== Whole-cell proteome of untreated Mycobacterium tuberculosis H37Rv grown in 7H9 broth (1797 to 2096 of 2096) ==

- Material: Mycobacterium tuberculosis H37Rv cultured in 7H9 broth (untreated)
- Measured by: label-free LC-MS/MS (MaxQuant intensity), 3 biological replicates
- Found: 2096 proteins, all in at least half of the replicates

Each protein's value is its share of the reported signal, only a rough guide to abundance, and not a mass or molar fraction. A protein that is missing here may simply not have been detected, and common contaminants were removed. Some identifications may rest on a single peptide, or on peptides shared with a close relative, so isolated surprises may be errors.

Putative cytochrome P450 126 (cyp126): 19 ppm, found in 2 of 3; Tyrosine recombinase XerD (xerD): 19 ppm; Uncharacterized ABC transporter permease protein Rv0987 (Rv0987): 19 ppm; Possible osmoprotectant (glycine betaine/carnitine/choline/L-proline) binding lipoprotein ProX (proX): 19 ppm, found in 2 of 3; Unknown protein (Rv3243c): 19 ppm; 1,4-dihydroxy-2-naphthoate octaprenyltransferase (menA): 19 ppm; Protein Rv3254 (Rv3254): 19 ppm; Possible transcriptional regulatory protein (probably TetR-family) (Rv3058c): 19 ppm, found in 2 of 3; Possible oxidoreductase (Rv0245): 19 ppm; Pyrrolidone-carboxylate peptidase (pcp): 18 ppm, found in 2 of 3; Heme-binding protein Rv0203 (Rv0203): 18 ppm; IscS-like cysteine desulfurase (iscS): 18 ppm; Helix-turn-helix domain-containing protein (Rv2516c): 18 ppm; Probable fatty-acid-CoA ligase FadD34 (fatty-acid-CoA synthetase) (fatty-acid-CoA synthase) (fadD34): 18 ppm; Probable mycobacterial cidal antitoxin Rv3188 (Rv3188): 18 ppm, found in 2 of 3; Ribonuclease VapC27 (vapC27): 18 ppm, found in 2 of 3; Conserved hypothetical protein (Rv1083): 18 ppm; Uncharacterized protein Rv2575 (Rv2575): 18 ppm; Conserved protein (Rv3190A): 18 ppm, found in 2 of 3; Putative cytochrome P450 138 (cyp138): 18 ppm, found in 2 of 3; D-alanyl-D-alanine carboxypeptidase DacB1 (dacB1): 18 ppm; Peroxynitrite isomerase 1 (Rv2717c): 18 ppm; Possible alkyldihydroxyacetonephosphate synthase AgpS (alkyl-DHAP synthase) (alkylglycerone-phosphate synthase) (agpS): 18 ppm; AAA+ ATPase domain-containing protein (Rv1204c): 18 ppm; Conserved protein (Rv0907): 18 ppm; Probable transcriptional regulator (Rv1534): 18 ppm, found in 2 of 3.
Phosphatidylinositol phosphate synthase (pgsA1): 18 ppm; 8-amino-7-oxononanoate synthase 1 (bioF1): 18 ppm; Uncharacterized protein Rv1366 (Rv1366): 18 ppm; Unknown protein (Rv1874): 18 ppm, found in 2 of 3; Mce-family protein Mce4C (mce4C): 18 ppm; Soluble secreted antigen MPT53 (mpt53): 17 ppm; Peptide synthetase MbtF (peptide synthase) (mbtF): 17 ppm; Fido domain-containing protein (Rv3662c): 17 ppm, found in 2 of 3; Unknown protein (Rv1748): 17 ppm; Transferase (Rv1505c): 17 ppm, found in 2 of 3; Abasic site processing protein (Rv3226c): 17 ppm; Putative antitoxin VapB17 (vapB17): 17 ppm, found in 2 of 3; Conserved protein (Rv2475c): 17 ppm; Dethiobiotin synthetase BioD (bioD): 17 ppm; GCN5-related N-acetyltransferase (Rv0133): 17 ppm; Probable zinc-type alcohol dehydrogenase (E subunit) AdhE1 (adhE1): 17 ppm; Probable oxidoreductase (Rv0765c): 17 ppm, found in 2 of 3; Possible conserved transmembrane protein (Rv0544c): 17 ppm; Probable conserved transmembrane protein (Rv3843c): 17 ppm; Antitoxin VapB46 (vapB46): 17 ppm; Putative 3-methyladenine DNA glycosylase (Rv1688): 17 ppm; Putative pre-16S rRNA nuclease (Rv2554c): 16 ppm, found in 2 of 3; Probable ATP-dependent helicase Lhr (large helicase-related protein) (lhr): 16 ppm; Imidazole glycerol phosphate synthase subunit HisH (hisH): 16 ppm, found in 2 of 3; Antitoxin RelJ (relJ): 16 ppm, found in 2 of 3; Phthiocerol/phthiodiolone dimycocerosyl transferase (papA5): 16 ppm, found in 2 of 3.
Dihydrofolate reductase (folA): 16 ppm, found in 2 of 3; Probable membrane bound polyketide synthase Pks6 (pks6): 16 ppm; Sensor histidine kinase NarS (narS): 16 ppm; Conserved protein (Rv1571): 16 ppm, found in 2 of 3; Antitoxin VapB3 (vapB3): 16 ppm, found in 2 of 3; Uncharacterized protein Rv0508 (Rv0508): 16 ppm, found in 2 of 3; Conserved alanine rich protein (Rv2728c): 16 ppm; Anti-sigma-F factor RsbW (rsbW): 16 ppm, found in 2 of 3; Probable unidentified antibiotic-transport integral membrane ABC transporter (Rv1456c): 16 ppm, found in 2 of 3; Conserved protein (CPSA-related protein) (Rv3267): 16 ppm; Possible membrane protein (Rv1249c): 16 ppm, found in 2 of 3; RecBCD enzyme subunit RecC (recC): 16 ppm; ATP-dependent helicase DinG (dinG): 16 ppm; Possible conserved transmembrane protein (Rv3694c): 16 ppm; HTH-type transcriptional regulator MmpR5 (mmpR5): 15 ppm; CDP-diacylglycerol--serine O-phosphatidyltransferase (pssA): 15 ppm; (7aS)-7a-methyl-1,5-dioxo-2,3,5,6,7,7a-hexahydro-1H-indene-carboxyl-CoA hydrolase (echA20): 15 ppm; Hydroxymethylpyrimidine/phosphomethylpyrimidine kinase (thiD): 15 ppm; Conserved hypothetical protein (Rv2420c): 15 ppm, found in 2 of 3; Uncharacterized lipoprotein Rv2585c (Rv2585c): 15 ppm; Uncharacterized protein Rv0487 (Rv0487): 15 ppm; Uncharacterized protein Rv2915c (Rv2915c): 15 ppm; Antitoxin VapB22 (vapB22): 15 ppm; Probable phosphatase Rv3661 (Rv3661): 15 ppm; Arylamine N-acetyltransferase (nat): 15 ppm; Uncharacterized protein Rv2913c (Rv2913c): 15 ppm.
Cell division protein ZapE (Rv2670c): 15 ppm; UvrABC system protein C (uvrC): 15 ppm; Cholesterol ring-cleaving hydrolase IpdB subunit (ipdB): 15 ppm; Putative antitoxin VapB45 (vapB45): 15 ppm; Probable cob(I)alamin adenosyltransferase CobO (corrinoid adenosyltransferase) (corrinoid adotransferase activity) (cobO): 15 ppm; Uncharacterized protein Rv0502 (Rv0502): 15 ppm, found in 2 of 3; Nicotinamidase/pyrazinamidase (pncA): 15 ppm, found in 2 of 3; Cytochrome P450 143 (cyp143): 15 ppm; Uncharacterized HTH-type transcriptional regulator Rv0681 (Rv0681): 15 ppm; Uncharacterized protein Rv2558 (Rv2558): 15 ppm; Uncharacterized protein Rv0876c (Rv0876c): 14 ppm, found in 2 of 3; Probable arylsulfatase AtsB (aryl-sulfate sulphohydrolase) (sulfatase) (atsB): 14 ppm; Biotin--[acetyl-CoA-carboxylase] ligase (birA): 14 ppm, found in 2 of 3; GTPase Der (der): 14 ppm; Putative FAD-containing monooxygenase MymA (mymA): 14 ppm; Arginine repressor (argR): 14 ppm; Unknown protein (Rv2360c): 14 ppm; UPF0301 protein Rv0038 (Rv0038): 14 ppm, found in 2 of 3; Protein Rv0786c (Rv0786c): 14 ppm, found in 2 of 3; Probable phosphomannomutase PmmB (phosphomannose mutase) (pmmB): 14 ppm; Cellulose/chitin binding protein Rv1987 (CBD2): 14 ppm; Probable DNA-3-methyladenine glycosylase I TagA (tag I) (3-methyladenine-DNA glycosylase I (tagA): 14 ppm; Conserved protein (Rv2956): 14 ppm, found in 2 of 3; Conserved protein (Rv2052c): 14 ppm, found in 2 of 3; Probable monooxygenase (Rv3049c): 14 ppm; Possible transferase (possibly glycosyltransferase) (Rv3631): 14 ppm.
Uncharacterized protein Rv2297 (Rv2297): 14 ppm, found in 2 of 3; Conserved hypothetical protein (Rv0430): 14 ppm; Possible transcriptional regulatory protein (possibly TetR/AcrR-family) (Rv0328): 14 ppm, found in 2 of 3; Conserved protein (Rv3796): 13 ppm, found in 2 of 3; Possible magnesium chelatase (Rv0958): 13 ppm; Possible enoyl-CoA hydratase EchA4 (enoyl hydrase) (unsaturated acyl-CoA hydratase) (crotonase) (echA4): 13 ppm; Probable aldehyde dehydrogenase NAD dependent AldA (aldehyde dehydrogenase (aldA): 13 ppm; Thioesterase domain-containing protein (Rv1532c): 13 ppm; 3-ketosteroid-9-alpha-monooxygenase, ferredoxin reductase component (hmp): 13 ppm; Holliday junction branch migration complex subunit RuvA (ruvA): 13 ppm, found in 2 of 3; Ribonuclease VapC33 (vapC33): 13 ppm, found in 2 of 3; Uncharacterized protein (Rv3142c): 13 ppm, found in 2 of 3; Unknown protein (Rv1924c): 13 ppm; tRNA-specific 2-thiouridylase MnmA (mnmA): 13 ppm; Non-homologous end joining protein Ku (mku): 13 ppm, found in 2 of 3; Acyl-CoA dehydrogenase FadE28 (fadE28): 13 ppm, found in 2 of 3; Probable aminotransferase Rv3329 (Rv3329): 13 ppm, found in 2 of 3; Acyl-[acyl-carrier-protein] dehydrogenase MbtN (mbtN): 13 ppm; Uncharacterized protein Rv0875c (Rv0875c): 13 ppm; Possible alanine rich oxidoreductase (Rv2781c): 13 ppm, found in 2 of 3; Probable acyl-CoA dehydrogenase FadE9 (fadE9): 13 ppm; ESAT-6-like protein EsxG (esxG): 13 ppm, found in 2 of 3; Conserved hypothetical Mce associated protein (Rv3492c): 13 ppm, found in 2 of 3; 3-methyl-2-oxobutanoate hydroxymethyltransferase (panB): 12 ppm; Conserved hypothetical protein (Rv2375): 12 ppm; HTH-type transcriptional regulator Rv0324 (Rv0324): 12 ppm.
Type-5 uracil-DNA glycosylase (udgB): 12 ppm, found in 2 of 3; Uncharacterized protein Rv0559c (Rv0559c): 12 ppm, found in 2 of 3; Acetyl- and succinyl-CoA transferase Rv0802c (Rv0802c): 12 ppm; CRISPR-associated endoribonuclease Cas6 (cas6): 12 ppm, found in 2 of 3; Alpha-(1->3)-arabinofuranosyltransferase (aftC): 12 ppm; Cytidine deaminase (Rv2365c): 12 ppm; Conserved hypothetical protein (Rv2125): 12 ppm; Diacylglycerol kinase (dagK): 12 ppm, found in 2 of 3; Conserved protein (Rv0455c): 12 ppm, found in 2 of 3; Conserved protein (Rv2619c): 12 ppm; Siderophore exporter MmpL5 (mmpL5): 12 ppm; Putative arylamide transporter (Rv2571c): 12 ppm, found in 2 of 3; Ribosomal RNA small subunit methyltransferase E (rsmE): 12 ppm; Conserved hypothetical protein (Rv1904): 12 ppm, found in 2 of 3; 2-methylcitrate synthase (prpC): 12 ppm; Possible conserved membrane protein (Rv1610): 12 ppm; Probable metallo-hydrolase Rv2300c (Rv2300c): 12 ppm; Conserved hypothetical protein (Rv3120): 12 ppm; RNA polymerase sigma factor SigF (sigF): 12 ppm, found in 2 of 3; Adenylate cyclase (ATP pyrophosphate-lyase) (adenylyl cyclase) (Rv1647): 12 ppm, found in 2 of 3; Antitoxin MazE7 (mazE7): 12 ppm, found in 2 of 3; Bifunctional aminodeoxychorismate lyase / D-amino acid transaminase (Rv0812): 12 ppm; HTH-type transcriptional repressor KstR (kstR): 11 ppm, found in 2 of 3; HTH-type transcriptional regulator AlkX (alkX): 11 ppm, found in 2 of 3; Hypothetical protein (Rv2016): 11 ppm; Possible phosphotransferase (Rv3817): 11 ppm, found in 2 of 3.
Menaquinone reductase (menJ): 11 ppm; Uncharacterized protein Rv2008c (Rv2008c): 11 ppm; NAD-dependent protein deacylase (cobB): 11 ppm; Uncharacterized protein Rv0953c (Rv0953c): 11 ppm, found in 2 of 3; Uncharacterized protein Rv0034 (Rv0034): 11 ppm, found in 2 of 3; Probable conserved lipoprotein LpqU (lpqU): 11 ppm, found in 2 of 3; Formyltetrahydrofolate deformylase (purU): 11 ppm, found in 2 of 3; Serine/threonine-protein kinase PknJ (pknJ): 11 ppm, found in 2 of 3; Antitermination protein NusB (Rv2532c): 11 ppm; Uncharacterized membrane protein Rv2637 (Rv2637): 11 ppm; Conserved hypothetical protein (Rv3071): 11 ppm, found in 2 of 3; Type III pantothenate kinase (coaX): 11 ppm, found in 2 of 3; Uncharacterized protein Rv1424c (Rv1424c): 11 ppm; Putative lipoprotein LppO (lppO): 11 ppm; Possible conserved transmembrane protein (Rv0200): 11 ppm, found in 2 of 3; Polyketide synthetase MbtD (polyketide synthase) (mbtD): 11 ppm, found in 2 of 3; Thiazole synthase (thiG): 11 ppm; Carboxylesterase/phospholipase LipF (lipF): 11 ppm; Gamma-glutamyl-hercynylcysteine sulfoxide hydrolase (egtC): 10 ppm; Conserved protein (Rv1864c): 10 ppm, found in 2 of 3; Probable conserved ATP-binding protein ABC transporter (Rv1687c): 10 ppm; Putative permease Rv2963 (Rv2963): 10 ppm, found in 2 of 3; ATP-dependent RNA helicase DeaD (deaD): 10 ppm, found in 2 of 3; Conserved hypothetical protein (Rv3228): 10 ppm; Possible membrane-anchored thioredoxin-like protein (thiol-disulfide interchange related protein) (Rv3673c): 10 ppm, found in 2 of 3; Alpha-(1->6)-mannopyranosyltransferase Rv1459c (Rv1459c): 10 ppm, found in 2 of 3.
Probable molybdenum cofactor biosynthesis protein MoeB2 (MPT-synthase sulfurylase) (molybdopterin synthase sulphurylase) (moeB2): 10 ppm; Probable methanol dehydrogenase transcriptional regulatory protein MoxR3 (moxR3): 10 ppm, found in 2 of 3; Uncharacterized MFS-type transporter Rv2994 (Rv2994): 10 ppm, found in 2 of 3; DNA ligase D polymerase domain-containing protein (Rv0269c): 10 ppm; RecBCD enzyme subunit RecB (recB): 10 ppm; Lipoyl synthase (lipA): 9.9 ppm, found in 2 of 3; Probable export or membrane protein (Rv1382): 9.9 ppm; Uncharacterized protein Rv1352 (Rv1352): 9.8 ppm; Probable conserved transmembrane protein (Rv0051): 9.8 ppm, found in 2 of 3; Conserved hypothetical protein (Rv1868): 9.8 ppm; Putative antitoxin VapB13 (vapB13): 9.7 ppm; Conserved protein (Rv2991): 9.7 ppm; Aminoglycoside 2'-N-acetyltransferase (aac): 9.6 ppm, found in 2 of 3; Serine/threonine-protein kinase PknI (pknI): 9.6 ppm; Lipoprotein LprN (lprN): 9.6 ppm, found in 2 of 3; Isoniazid-induced protein IniC (iniC): 9.6 ppm; Uncharacterized glycosyltransferase Rv1514c (Rv1514c): 9.5 ppm; Possible acyltransferase (Rv3815c): 9.5 ppm; Endoribonuclease YbeY (ybeY): 9.4 ppm, found in 2 of 3; Polyketide cyclase / dehydrase and lipid transport (Rv2186c): 9.3 ppm, found in 2 of 3; Unknown protein (Rv1439c): 9.3 ppm; Probable PhiRv1 phage protein (Rv1579c): 9.3 ppm, found in 2 of 3; Acyl-CoA dehydrogenase IpdE1 (ipdE1): 9.3 ppm, found in 2 of 3; Oxidative stress response regulatory protein OxyS (oxyS): 9.3 ppm, found in 2 of 3; (5R,7aS)-5-hydroxy-7a-methyl-1-oxo-2,3,5,6,7,7a-hexahydro-1H-indene-carboxyl-CoA reductase (ipdF): 9.3 ppm, found in 2 of 3; Thiamine-monophosphate kinase (thiL): 9.1 ppm.
Possible alanine and proline rich membrane protein (Rv2473): 9.1 ppm, found in 2 of 3; Probable hercynylcysteine sulfoxide lyase (egtE): 9 ppm; Putative antitoxin VapB49 (vapB49): 9 ppm, found in 2 of 3; Universal stress protein Rv2026c (Rv2026c): 8.9 ppm; Epoxide hydrolase B (ephB): 8.9 ppm; Phage-related replication protein (Rv0923c): 8.9 ppm, found in 2 of 3; Low molecular weight protein-tyrosine phosphatase A (ptpA): 8.9 ppm, found in 2 of 3; Possible conserved secreted protein (Rv2980): 8.7 ppm; Probable tRNA/rRNA methylase SpoU (tRNA/rRNA methyltransferase) (spoU): 8.6 ppm, found in 2 of 3; Probable hydratase (hsaE): 8.5 ppm, found in 2 of 3; Uncharacterized protein Rv0493c (Rv0493c): 8.5 ppm, found in 2 of 3; Uncharacterized glycosyl hydrolase Rv2006 (Rv2006): 8.5 ppm; Coproporphyrin III ferrochelatase (cpfC): 8.4 ppm; Conserved protein (Rv1118c): 8.4 ppm, found in 2 of 3; 2'-acyl-2-O-sulfo-trehalose (hydroxy)phthioceranyltransferase PapA1 (papA1): 8.3 ppm, found in 2 of 3; Uncharacterized protein Rv1841c (Rv1841c): 8.3 ppm, found in 2 of 3; Serine protease inhibitor Rv3364c (Rv3364c): 8.2 ppm, found in 2 of 3; Conserved hypothetical protein (Rv1927): 8.2 ppm, found in 2 of 3; Decaprenylphosphoryl-5-phosphoribose phosphatase (Rv3807c): 8.1 ppm, found in 2 of 3; Putative serine esterase Rv1835c (Rv1835c): 8.1 ppm, found in 2 of 3; Putative lipoprotein LppJ (lppJ): 8 ppm, found in 2 of 3; Probable heat shock protein transcriptional repressor HspR (MerR family) (hspR): 8 ppm; Glycerol-3-phosphate dehydrogenase 1 (glpD1): 8 ppm, found in 2 of 3; RNA-binding protein (Rv1976c): 8 ppm; L-asparagine permease 1 (ansP1): 8 ppm; Antitoxin VapB31 (vapB31): 7.9 ppm, found in 2 of 3.
Uncharacterized protein Rv2237 (Rv2237): 7.9 ppm; Conserved hypothetical protein (Rv3836): 7.9 ppm, found in 2 of 3; Polyphosphate glucokinase (ppgK): 7.8 ppm, found in 2 of 3; Urease subunit alpha (ureC): 7.8 ppm, found in 2 of 3; Nicotinate phosphoribosyltransferase pncB1 (pncB1): 7.8 ppm, found in 2 of 3; GCN5-like protein acetyltransferase Rv2170 (Rv2170): 7.7 ppm, found in 2 of 3; Probable PhiRv1 phage protein (Rv1576c): 7.7 ppm, found in 2 of 3; DUF3039 domain-containing protein (Rv2708c): 7.6 ppm, found in 2 of 3; Siderophore export accessory protein MmpS5 (mmpS5): 7.5 ppm, found in 2 of 3; Putative diacyglycerol O-acyltransferase Rv2484c (Rv2484c): 7.4 ppm, found in 2 of 3; Conserved transmembrane protein (Rv2037c): 7.3 ppm, found in 2 of 3; Uncharacterized protein Rv0102 (Rv0102): 7.3 ppm; Sulfate/thiosulfate import ATP-binding protein CysA (cysA): 7.3 ppm, found in 2 of 3; Secreted chorismate mutase (Rv1885c): 7.1 ppm, found in 2 of 3; Possible conserved transmembrane protein (Rv0779c): 7.1 ppm, found in 2 of 3; Antitoxin Rv0909 (Rv0909): 6.9 ppm, found in 2 of 3; Toxin RelK (relK): 6.9 ppm, found in 2 of 3; Uncharacterized protein Rv2667 (Rv2667): 6.9 ppm, found in 2 of 3; Conserved hypothetical proline and threonine rich protein (Rv0312): 6.8 ppm, found in 2 of 3; Methyltransferase type 12 domain-containing protein (Rv2954c): 6.8 ppm, found in 2 of 3; Putative antitoxin VapB5 (vapB5): 6.7 ppm, found in 2 of 3; Uncharacterized protein Rv0313 (Rv0313): 6.6 ppm, found in 2 of 3; Conserved hypothetical protein (Rv2117): 6.4 ppm, found in 2 of 3; Uncharacterized protein Rv1319c (Rv1319c): 6.3 ppm, found in 2 of 3; Phospholipase C B (plcB): 6.2 ppm, found in 2 of 3; Cytidine deaminase (cdd): 6.2 ppm, found in 2 of 3.
Uncharacterized protein (Rv3647c): 6.1 ppm, found in 2 of 3; RNA polymerase sigma factor SigB (sigB): 6.1 ppm, found in 2 of 3; Conserved protein (Rv3510c): 6.1 ppm, found in 2 of 3; Conserved protein (Rv3231c): 6.1 ppm, found in 2 of 3; Conserved protein (Rv0047c): 6 ppm, found in 2 of 3; DNA ligase D polymerase domain-containing protein (Rv3730c): 5.9 ppm, found in 2 of 3; Probable acyl-CoA dehydrogenase FadE13 (fadE13): 5.9 ppm, found in 2 of 3; Putative protein UsfY (usfY): 5.9 ppm, found in 2 of 3; Cell envelope integrity protein Cei (cei): 5.7 ppm; CRISPR system Cms endoribonuclease Csm3 (csm3): 5.7 ppm, found in 2 of 3; Glutamate 5-kinase (proB): 5.7 ppm, found in 2 of 3; Probable O-methyltransferase Omt (omt): 5.6 ppm, found in 2 of 3; Probable shikimate 5-dehydrogenase AroE (5-dehydroshikimate reductase) (aroE): 5.6 ppm, found in 2 of 3; KANL3/Tex30 alpha/beta hydrolase-like domain-containing protein (Rv0421c): 5.6 ppm, found in 2 of 3; Probable polyketide synthase Pks7 (pks7): 5.5 ppm, found in 2 of 3; Probable short-chain type dehydrogenase/reductase (Rv1928c): 5.5 ppm; Uncharacterized protein Rv1289 (Rv1289): 5.3 ppm, found in 2 of 3; Ribosomal RNA small subunit methyltransferase G (rsmG): 5.3 ppm, found in 2 of 3; UDP-N-acetylenolpyruvoylglucosamine reductase (murB): 5.3 ppm, found in 2 of 3; Uncharacterized protein Rv2082 (Rv2082): 5.2 ppm; Putative quercetin 2,3-dioxygenase Rv0181c (Rv0181c): 5.2 ppm, found in 2 of 3; ESAT-6-like protein EsxD (esxD): 5.2 ppm, found in 2 of 3; Conserved hypothetical protein (Rv0185): 5.2 ppm, found in 2 of 3; Uncharacterized membrane protein Rv3479 (Rv3479): 5.2 ppm, found in 2 of 3; Probable sensor histidine kinase TcrY (tcrY): 5.1 ppm; Possible fatty-acid-CoA ligase FadD1 (fatty-acid-CoA synthetase) (fatty-acid-CoA synthase) (fadD1): 5 ppm, found in 2 of 3.
Adenosylmethionine-8-amino-7-oxononanoate aminotransferase (bioA): 4.9 ppm; Uncharacterized HTH-type transcriptional regulator Rv2282c (Rv2282c): 4.8 ppm, found in 2 of 3; Conserved hypothetical membrane protein (Rv1139c): 4.5 ppm, found in 2 of 3; Mce-family protein Mce4A (mce4A): 4.4 ppm, found in 2 of 3; Endonuclease NucS (nucS): 4.4 ppm; Probable alcohol dehydrogenase AdhA (adhA): 4.4 ppm, found in 2 of 3; Uncharacterized protein Rv0030 (Rv0030): 4.4 ppm, found in 2 of 3; Antitoxin VapB4 (vapB4): 4.1 ppm, found in 2 of 3; Probable lipid carrier protein or keto acyl-CoA thiolase Ltp3 (ltp3): 4.1 ppm, found in 2 of 3; Acetyltransferase Pat (Rv0998): 4 ppm, found in 2 of 3; Probable conserved lipoprotein (Rv1922): 3.7 ppm, found in 2 of 3; Probable sugar-binding lipoprotein (Rv2041c): 3.6 ppm, found in 2 of 3; DUF6036 domain-containing protein (Rv0743c): 3.5 ppm, found in 2 of 3; TVP38/TMEM64 family membrane protein Rv0625c (Rv0625c): 3.1 ppm, found in 2 of 3.